# Gallus gallus Non-specific serine/threonine protein kinase (PAK4)

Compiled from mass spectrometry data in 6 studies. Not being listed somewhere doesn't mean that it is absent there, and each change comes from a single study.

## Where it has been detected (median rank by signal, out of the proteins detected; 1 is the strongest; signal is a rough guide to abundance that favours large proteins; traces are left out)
- midbrain; rank 2000 of 5800 (1 study)
- brain; rank 3100 of 6300 (1 study)
- bursa of Fabricius (Gallus gallus with Reticuloendotheliosis virus); rank 3000 of 5600 (1 study)
- chondrogenic micromass culture; rank 3700 of 5900 (1 study)

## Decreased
- day 15 vs day 1 of chondrogenic culture, in chondrogenic micromass cultures from chicken embryonic limb bud chondroprogenitor cells: 1.8× (n=3)

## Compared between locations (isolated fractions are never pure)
- migrasomes (collagen) vs cell body, in Gallus gallus embryo cells: 1.3× lower (n=3)

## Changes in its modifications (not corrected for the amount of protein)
- S525 phosphorylation (A0A1D5P8Y3): diapause (cold storage at 16 °C for about a week) vs fresh, in chicken embryos (blastoderm): 1.4× higher (n=3)